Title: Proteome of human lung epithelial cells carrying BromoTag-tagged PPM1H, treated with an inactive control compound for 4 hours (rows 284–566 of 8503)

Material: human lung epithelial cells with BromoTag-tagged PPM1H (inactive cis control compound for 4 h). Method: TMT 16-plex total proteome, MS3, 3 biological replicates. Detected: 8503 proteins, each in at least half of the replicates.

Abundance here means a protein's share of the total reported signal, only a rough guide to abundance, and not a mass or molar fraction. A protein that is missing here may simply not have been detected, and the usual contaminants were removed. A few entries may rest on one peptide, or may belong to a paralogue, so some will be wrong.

284. Galectin-3 (LGALS3) — 0.065%
285. Vimentin (VIM) — 0.065%
286. Glutathione reductase, mitochondrial (GSR) — 0.065%
287. Large ribosomal subunit protein eL8 (RPL7A) — 0.064%
288. Prohibitin 1 (PHB1) — 0.063%
289. Adenylyl cyclase-associated protein 1 (CAP1) — 0.063%
290. Tropomyosin alpha-3 chain (TPM3) — 0.063%
291. Heterogeneous nuclear ribonucleoprotein F (HNRNPF) — 0.062%
292. Nascent polypeptide-associated complex subunit alpha, muscle-specific form (NACA) — 0.062%
293. Large ribosomal subunit protein eL20 (RPL18A) — 0.062%
294. Carbonyl reductase [NADPH] 1 (CBR1) — 0.062%
295. Single-stranded DNA-binding protein, mitochondrial (SSBP1) — 0.061%
296. Protein disulfide-isomerase A4 (PDIA4) — 0.061%
297. Heterogeneous nuclear ribonucleoprotein L (HNRNPL) — 0.061%
298. Microtubule-associated protein 1B (MAP1B) — 0.061%
299. Mucin-5B (MUC5B) — 0.061%
300. Glyoxalase domain-containing protein 4 (GLOD4) — 0.06%
301. Ras GTPase-activating protein-binding protein 1 (G3BP1) — 0.06%
302. Serine dehydratase-like (SDSL) — 0.06%
303. RNA-binding protein 47 (RBM47) — 0.059%
304. Acyl-CoA-binding protein (DBI) — 0.059%
305. Calumenin (CALU) — 0.058%
306. Large neutral amino acids transporter small subunit 1 (SLC7A5) — 0.058%
307. Lupus La protein (SSB) — 0.058%
308. Large ribosomal subunit protein eL24 (RPL24) — 0.058%
309. Bifunctional purine biosynthesis protein ATIC (ATIC) — 0.058%
310. ATP-dependent 6-phosphofructokinase, platelet type (PFKP) — 0.057%
311. Tubulin-specific chaperone A (TBCA) — 0.057%
312. Bifunctional phosphoribosylaminoimidazole carboxylase/phosphoribosylaminoimidazole succinocarboxamide synthetase (PAICS) — 0.057%
313. Ubiquitin carboxyl-terminal hydrolase 19 (USP19) — 0.056%
314. DNA repair nuclease/redox regulator APEX1 (APEX1) — 0.056%
315. Protein arginine N-methyltransferase 1 (PRMT1) — 0.056%
316. Leucine-rich PPR motif-containing protein, mitochondrial (LRPPRC) — 0.056%
317. Fascin (FSCN1) — 0.056%
318. Cathepsin D (CTSD) — 0.056%
319. MICOS complex subunit MIC60 (IMMT) — 0.055%
320. Phosphatidylethanolamine-binding protein 1 (PEBP1) — 0.055%
321. Staphylococcal nuclease domain-containing protein 1 (SND1) — 0.055%
322. Prostaglandin reductase 1 (PTGR1) — 0.055%
323. Histone H1.3 (H1-3) — 0.055%
324. Ran-specific GTPase-activating protein (RANBP1) — 0.055%
325. Transformer-2 protein homolog beta (TRA2B) — 0.055%
326. Heat shock 70 kDa protein 4 (HSPA4) — 0.055%
327. T-complex protein 1 subunit alpha (TCP1) — 0.054%
328. Serine/arginine-rich splicing factor 2 (SRSF2) — 0.054%
329. Threonine--tRNA ligase 1, cytoplasmic (TARS1) — 0.054%
330. Interleukin enhancer-binding factor 3 (ILF3) — 0.054%
331. Inorganic pyrophosphatase (PPA1) — 0.053%
332. Calcyclin-binding protein (CACYBP) — 0.053%
333. PMS1 protein homolog 1 (PMS1) — 0.053%
334. Peptidyl-prolyl cis-trans isomerase FKBP3 (FKBP3) — 0.053%
335. Heterogeneous nuclear ribonucleoprotein Q (SYNCRIP) — 0.053%
336. Rab GDP dissociation inhibitor beta (GDI2) — 0.053%
337. Trifunctional enzyme subunit alpha, mitochondrial (HADHA) — 0.053%
338. Dihydropyrimidinase-related protein 2 (DPYSL2) — 0.053%
339. Annexin A3 (ANXA3) — 0.052%
340. Glycogen phosphorylase, brain form (PYGB) — 0.052%
341. Tubulin beta-3 chain (TUBB3) — 0.052%
342. Glutathione S-transferase omega-1 (GSTO1) — 0.052%
343. Pterin-4-alpha-carbinolamine dehydratase (PCBD1) — 0.052%
344. Serine/arginine-rich splicing factor 6 (SRSF6) — 0.051%
345. Guanine nucleotide-binding protein G(I)/G(S)/G(T) subunit beta-1 (GNB1) — 0.051%
346. U1 small nuclear ribonucleoprotein 70 kDa (SNRNP70) — 0.051%
347. RuvB-like 2 (RUVBL2) — 0.051%
348. Splicing factor U2AF 65 kDa subunit (U2AF2) — 0.051%
349. Alanine--tRNA ligase, cytoplasmic (AARS1) — 0.051%
350. Proteasome subunit alpha type-4 (PSMA4) — 0.05%
351. Cytochrome c oxidase subunit 4 isoform 1, mitochondrial (COX4I1) — 0.05%
352. WD repeat-containing protein 1 (WDR1) — 0.05%
353. Actin-related protein 3 (ACTR3) — 0.05%
354. Inosine-5'-monophosphate dehydrogenase 2 (IMPDH2) — 0.05%
355. SERPINE1 mRNA-binding protein 1 (SERBP1) — 0.05%
356. Histone H1.0 (H1-0) — 0.05%
357. F-actin-capping protein subunit beta (CAPZB) — 0.049%
358. Polypeptide N-acetylgalactosaminyltransferase 10 (GALNT10) — 0.049%
359. Spectrin beta chain, non-erythrocytic 1 (SPTBN1) — 0.049%
360. Cytochrome c oxidase subunit 6C (COX6C) — 0.049%
361. Caveolin-1 (CAV1) — 0.048%
362. Cytochrome c oxidase subunit 5A, mitochondrial (COX5A) — 0.048%
363. Proteasome subunit beta type-3 (PSMB3) — 0.048%
364. Nucleolar protein 58 (NOP58) — 0.048%
365. C-1-tetrahydrofolate synthase, cytoplasmic (MTHFD1) — 0.047%
366. Peptidyl-prolyl cis-trans isomerase FKBP1A (FKBP1A) — 0.047%
367. DNA-dependent protein kinase catalytic subunit (PRKDC) — 0.047%
368. Serine hydroxymethyltransferase, mitochondrial (SHMT2) — 0.047%
369. Unconventional myosin-XVIIIa (MYO18A) — 0.047%
370. rRNA 2'-O-methyltransferase fibrillarin (FBL) — 0.047%
371. Vacuolar protein sorting-associated protein 51 homolog (VPS51) — 0.047%
372. Nucleolar RNA helicase 2 (DDX21) — 0.047%
373. Reticulon-4 (RTN4) — 0.047%
374. Cytochrome c1, heme protein, mitochondrial (CYC1) — 0.046%
375. Matrin-3 (MATR3) — 0.046%
376. RuvB-like 1 (RUVBL1) — 0.046%
377. 14-3-3 protein beta/alpha (YWHAB) — 0.046%
378. Alpha-actinin-1 (ACTN1) — 0.046%
379. Leukocyte elastase inhibitor (SERPINB1) — 0.046%
380. Large ribosomal subunit protein P1 (RPLP1) — 0.046%
381. Activator of 90 kDa heat shock protein ATPase homolog 1 (AHSA1) — 0.046%
382. NADP-dependent malic enzyme (ME1) — 0.045%
383. Ubiquitin thioesterase OTUB1 (OTUB1) — 0.045%
384. Dolichyl-diphosphooligosaccharide--protein glycosyltransferase subunit 1 (RPN1) — 0.045%
385. Transcription intermediary factor 1-beta (TRIM28) — 0.045%
386. ADP/ATP translocase 3 (SLC25A6) — 0.045%
387. T-complex protein 1 subunit eta (CCT7) — 0.044%
388. Nuclear transport factor 2 (NUTF2) — 0.044%
389. Cell division control protein 42 homolog (CDC42) — 0.044%
390. Large ribosomal subunit protein eL21 (RPL21) — 0.044%
391. Pyruvate dehydrogenase E1 component subunit beta, mitochondrial (PDHB) — 0.044%
392. Calpain-2 catalytic subunit (CAPN2) — 0.044%
393. Signal recognition particle 9 kDa protein (SRP9) — 0.044%
394. Integrin beta-1 (ITGB1) — 0.044%
395. Reticulocalbin-1 (RCN1) — 0.044%
396. Endoplasmic reticulum resident protein 29 (ERP29) — 0.044%
397. Fumarate hydratase, mitochondrial (FH) — 0.044%
398. Adenine phosphoribosyltransferase (APRT) — 0.043%
399. Copper transport protein ATOX1 (ATOX1) — 0.043%
400. ATP-dependent RNA helicase DDX3X (DDX3X) — 0.043%
401. Ras GTPase-activating-like protein IQGAP1 (IQGAP1) — 0.043%
402. Dolichyl-diphosphooligosaccharide--protein glycosyltransferase 48 kDa subunit (DDOST) — 0.043%
403. Hepatoma-derived growth factor (HDGF) — 0.043%
404. Heat shock 70 kDa protein 4L (HSPA4L) — 0.043%
405. Eukaryotic translation initiation factor 4H (EIF4H) — 0.043%
406. MICOS complex subunit MIC19 (CHCHD3) — 0.042%
407. Cyclin-dependent kinase 1 (CDK1) — 0.042%
408. Protein S100-A13 (S100A13) — 0.042%
409. Vinculin (VCL) — 0.042%
410. Cytochrome b-c1 complex subunit 2, mitochondrial (UQCRC2) — 0.042%
411. Actin-related protein 2/3 complex subunit 3 (ARPC3) — 0.042%
412. Heterogeneous nuclear ribonucleoprotein A0 (HNRNPA0) — 0.042%
413. Interleukin-18 (IL18) — 0.042%
414. Small ribosomal subunit protein eS10 (RPS10) — 0.042%
415. Aldehyde dehydrogenase family 3 member A2 (ALDH3A2) — 0.042%
416. Ornithine aminotransferase, mitochondrial (OAT) — 0.042%
417. Aspartate aminotransferase, cytoplasmic (GOT1) — 0.042%
418. 26S proteasome non-ATPase regulatory subunit 6 (PSMD6) — 0.042%
419. Purine nucleoside phosphorylase (PNP) — 0.041%
420. Lysine--tRNA ligase (KARS1) — 0.041%
421. DnaJ homolog subfamily A member 1 (DNAJA1) — 0.041%
422. Thymosin beta-10 (TMSB10) — 0.041%
423. Lamin-B1 (LMNB1) — 0.041%
424. Stathmin (STMN1) — 0.041%
425. WD repeat-containing protein 7 (WDR7) — 0.041%
426. Spectrin alpha chain, non-erythrocytic 1 (SPTAN1) — 0.041%
427. Cytochrome c oxidase subunit NDUFA4 (NDUFA4) — 0.041%
428. Programmed cell death 6-interacting protein (PDCD6IP) — 0.041%
429. Hsc70-interacting protein (ST13) — 0.041%
430. 26S proteasome regulatory subunit 10B (PSMC6) — 0.041%
431. Microtubule-associated protein RP/EB family member 1 (MAPRE1) — 0.041%
432. Small ribosomal subunit protein mS27 (MRPS27) — 0.04%
433. Leukotriene A-4 hydrolase (LTA4H) — 0.04%
434. Arginine--tRNA ligase, cytoplasmic (RARS1) — 0.04%
435. 26S proteasome regulatory subunit 6A (PSMC3) — 0.04%
436. Cysteine and glycine-rich protein 1 (CSRP1) — 0.04%
437. Ubiquitin-conjugating enzyme E2 variant 1 (UBE2V1) — 0.04%
438. Cytochrome c oxidase subunit 5B, mitochondrial (COX5B) — 0.04%
439. Calpain-1 catalytic subunit (CAPN1) — 0.039%
440. Proteasome subunit alpha type-7 (PSMA7) — 0.039%
441. Annexin A11 (ANXA11) — 0.039%
442. Obg-like ATPase 1 (OLA1) — 0.039%
443. Eukaryotic translation initiation factor 3 subunit C (EIF3C) — 0.039%
444. Parathymosin (PTMS) — 0.039%
445. Splicing factor 3B subunit 3 (SF3B3) — 0.039%
446. Ribosome-binding protein 1 (RRBP1) — 0.039%
447. Far upstream element-binding protein 1 (FUBP1) — 0.039%
448. 2-hydroxyacyl-CoA lyase 2 (ILVBL) — 0.039%
449. Glycine--tRNA ligase (GARS1) — 0.038%
450. Proteasome subunit alpha type-3 (PSMA3) — 0.038%
451. Actin-related protein 2/3 complex subunit 4 (ARPC4) — 0.038%
452. Golgi-specific brefeldin A-resistance guanine nucleotide exchange factor 1 (GBF1) — 0.038%
453. Transmembrane emp24 domain-containing protein 10 (TMED10) — 0.038%
454. Cysteine and histidine-rich domain-containing protein 1 (CHORDC1) — 0.038%
455. Phenylalanine--tRNA ligase beta subunit (FARSB) — 0.038%
456. Spermidine synthase (SRM) — 0.038%
457. RNA-binding protein Raly (RALY) — 0.038%
458. Aspartate--tRNA ligase, cytoplasmic (DARS1) — 0.038%
459. Myosin-10 (MYH10) — 0.038%
460. S-adenosylmethionine synthase isoform type-2 (MAT2A) — 0.038%
461. Alcohol dehydrogenase class-3 (ADH5) — 0.038%
462. ATP-dependent RNA helicase DHX15 (DHX15) — 0.037%
463. High mobility group protein B3 (HMGB3) — 0.037%
464. BolA-like protein 2 (BOLA2) — 0.037%
465. EH domain-containing protein 2 (EHD2) — 0.037%
466. Eukaryotic translation initiation factor 6 (EIF6) — 0.037%
467. Chromobox protein homolog 3 (CBX3) — 0.037%
468. Major vault protein (MVP) — 0.037%
469. Proteasome subunit beta type-7 (PSMB7) — 0.037%
470. Delta(3,5)-Delta(2,4)-dienoyl-CoA isomerase, mitochondrial (ECH1) — 0.037%
471. Calpastatin (CAST) — 0.037%
472. LRP chaperone MESD (MESD) — 0.037%
473. Transforming protein RhoA (RHOA) — 0.037%
474. Histone H3-7 (H3-7) — 0.037%
475. Eukaryotic translation initiation factor 2 subunit 3 (EIF2S3) — 0.037%
476. Insulin-like growth factor 2 mRNA-binding protein 1 (IGF2BP1) — 0.036%
477. Actin, cytoplasmic 2 (ACTG1) — 0.036%
478. Serine/arginine-rich splicing factor 7 (SRSF7) — 0.036%
479. ATP-dependent RNA helicase DDX19A (DDX19A) — 0.036%
480. Proteasome subunit beta type-1 (PSMB1) — 0.036%
481. Coactosin-like protein (COTL1) — 0.036%
482. Actin-related protein 2/3 complex subunit 2 (ARPC2) — 0.036%
483. Small nuclear ribonucleoprotein Sm D3 (SNRPD3) — 0.036%
484. Eukaryotic translation initiation factor 4 gamma 1 (EIF4G1) — 0.036%
485. Src substrate cortactin (CTTN) — 0.036%
486. Leucine-rich repeat-containing protein 1 (LRRC1) — 0.036%
487. Ras-related protein Rab-10 (RAB10) — 0.036%
488. Exportin-2 (CSE1L) — 0.036%
489. Small COPII coat GTPase SAR1A (SAR1A) — 0.036%
490. Cytoskeleton-associated protein 4 (CKAP4) — 0.035%
491. Transmembrane protein 205 (TMEM205) — 0.035%
492. Dolichyl-diphosphooligosaccharide--protein glycosyltransferase subunit STT3A (STT3A) — 0.035%
493. Non-selective voltage-gated ion channel VDAC3 (VDAC3) — 0.035%
494. Catenin alpha-1 (CTNNA1) — 0.035%
495. Cell adhesion molecule CEACAM6 (CEACAM6) — 0.035%
496. eIF5-mimic protein 2 (BZW1) — 0.035%
497. Coatomer subunit alpha (COPA) — 0.035%
498. ADP-ribosylation factor 4 (ARF4) — 0.035%
499. Nuclear migration protein nudC (NUDC) — 0.035%
500. ATP synthase peripheral stalk subunit b, mitochondrial (ATP5PB) — 0.035%
501. B-cell receptor-associated protein 31 (BCAP31) — 0.035%
502. Proteasome subunit beta type-5 (PSMB5) — 0.035%
503. Succinate dehydrogenase [ubiquinone] flavoprotein subunit, mitochondrial (SDHA) — 0.035%
504. DNA replication licensing factor MCM6 (MCM6) — 0.035%
505. Transmembrane emp24 domain-containing protein 2 (TMED2) — 0.035%
506. F-actin-capping protein subunit alpha-1 (CAPZA1) — 0.034%
507. Bifunctional glutamate/proline--tRNA ligase (EPRS1) — 0.034%
508. 3-hydroxyacyl-CoA dehydrogenase type-2 (HSD17B10) — 0.034%
509. Coatomer subunit beta' (COPB2) — 0.034%
510. Coronin-1C (CORO1C) — 0.034%
511. Annexin A7 (ANXA7) — 0.034%
512. Radixin (RDX) — 0.034%
513. Adenylate cyclase type 6 (ADCY6) — 0.034%
514. Protein S100-P (S100P) — 0.034%
515. Copine-3 (CPNE3) — 0.034%
516. Eukaryotic translation initiation factor 3 subunit F (EIF3F) — 0.034%
517. Proteasome activator complex subunit 1 (PSME1) — 0.034%
518. Acidic leucine-rich nuclear phosphoprotein 32 family member B (ANP32B) — 0.034%
519. Eukaryotic translation initiation factor 2 subunit 1 (EIF2S1) — 0.034%
520. Proteasome subunit alpha type-6 (PSMA6) — 0.034%
521. Eukaryotic translation initiation factor 3 subunit A (EIF3A) — 0.033%
522. Dolichyl-diphosphooligosaccharide--protein glycosyltransferase subunit 2 (RPN2) — 0.033%
523. Cytochrome b5 type B (CYB5B) — 0.033%
524. ATP synthase peripheral stalk subunit OSCP, mitochondrial (ATP5PO) — 0.033%
525. Ras-related protein Rab-5C (RAB5C) — 0.033%
526. Pyruvate dehydrogenase E1 component subunit alpha, somatic form, mitochondrial (PDHA1) — 0.033%
527. Plastin-3 (PLS3) — 0.033%
528. Adipocyte plasma membrane-associated protein (APMAP) — 0.033%
529. Asparagine--tRNA ligase, cytoplasmic (NARS1) — 0.033%
530. NEDD8-conjugating enzyme Ubc12 (UBE2M) — 0.033%
531. Histone H1.10 (H1-10) — 0.033%
532. Tropomyosin beta chain (TPM2) — 0.033%
533. Ribosomal L1 domain-containing protein 1 (RSL1D1) — 0.033%
534. Tubulin-folding cofactor B (TBCB) — 0.033%
535. Cytoplasmic dynein 1 heavy chain 1 (DYNC1H1) — 0.033%
536. Mucin-5AC (MUC5AC) — 0.033%
537. Prosaposin (PSAP) — 0.032%
538. Ubiquitin-conjugating enzyme E2 N (UBE2N) — 0.032%
539. Poly [ADP-ribose] polymerase 1 (PARP1) — 0.032%
540. Proto-oncogene tyrosine-protein kinase Src (SRC) — 0.032%
541. Heterochromatin protein 1-binding protein 3 (HP1BP3) — 0.032%
542. Serine/threonine-protein phosphatase 2A 65 kDa regulatory subunit A alpha isoform (PPP2R1A) — 0.032%
543. CD151 antigen (CD151) — 0.032%
544. Actin-related protein 2 (ACTR2) — 0.032%
545. Phosphomannomutase 2 (PMM2) — 0.032%
546. Quinone oxidoreductase (CRYZ) — 0.032%
547. Phosphoserine aminotransferase (PSAT1) — 0.032%
548. Apoptosis-inducing factor 1, mitochondrial (AIFM1) — 0.032%
549. Serine/threonine-protein phosphatase PP1-beta catalytic subunit (PPP1CB) — 0.032%
550. 14-3-3 protein sigma (SFN) — 0.032%
551. Probable ATP-dependent RNA helicase DDX17 (DDX17) — 0.032%
552. Eukaryotic initiation factor 4A-III (EIF4A3) — 0.032%
553. Putative small nuclear ribonucleoprotein G-like protein 15 (SNRPGP15) — 0.032%
554. Eukaryotic translation initiation factor 3 subunit E (EIF3E) — 0.032%
555. Nucleolar and coiled-body phosphoprotein 1 (NOLC1) — 0.032%
556. Flotillin-1 (FLOT1) — 0.032%
557. Aspartyl/asparaginyl beta-hydroxylase (ASPH) — 0.031%
558. FACT complex subunit SPT16 (SUPT16H) — 0.031%
559. Vesicular integral-membrane protein VIP36 (LMAN2) — 0.031%
560. UMP-CMP kinase (CMPK1) — 0.031%
561. Cytochrome b-c1 complex subunit 7 (UQCRB) — 0.031%
562. Peroxiredoxin-4 (PRDX4) — 0.031%
563. ATP-dependent RNA helicase DHX30 (DHX30) — 0.031%
564. Glutamate dehydrogenase 1, mitochondrial (GLUD1) — 0.031%
565. Mitochondrial import receptor subunit TOM40 homolog (TOMM40) — 0.031%
566. 26S proteasome non-ATPase regulatory subunit 11 (PSMD11) — 0.031%